Cricetulus griseus Syncrip (Heterogeneous nuclear ribonucleoprotein Q)

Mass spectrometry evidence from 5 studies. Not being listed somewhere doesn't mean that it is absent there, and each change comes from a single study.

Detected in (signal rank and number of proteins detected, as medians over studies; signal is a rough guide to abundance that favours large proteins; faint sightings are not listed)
* CHO-K1GS cells — no. 180 of 4700 (1 study)
* CHO-K1 cells — no. 270 of 3700 (4 studies, 190 to 310)

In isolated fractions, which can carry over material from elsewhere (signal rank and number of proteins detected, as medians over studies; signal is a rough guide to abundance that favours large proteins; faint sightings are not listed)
* CHO cells, culture medium — no. 280 of 1400 (1 study)